**RAB23, RAB23, member RAS onco family, Equus caballus**

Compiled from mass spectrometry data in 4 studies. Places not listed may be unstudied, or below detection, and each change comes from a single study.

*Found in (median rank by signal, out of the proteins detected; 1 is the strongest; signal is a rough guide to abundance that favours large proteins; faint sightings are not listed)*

- superficial digital flexor tendon | rank 620 of 4600 (1 study)
- deep digital flexor tendon | rank 630 of 3900 (1 study)
- myofibroblasts | rank 700 of 3200 (1 study)
- common digital extensor tendon | rank 770 of 3800 (1 study)
- articular cartilage | rank 1700 of 3000 (1 study)
- right atrium | rank 3000 of 4800 (1 study)
- right ventricle | rank 3200 of 4600 (1 study)
- left atrium | rank 3200 of 4500 (1 study)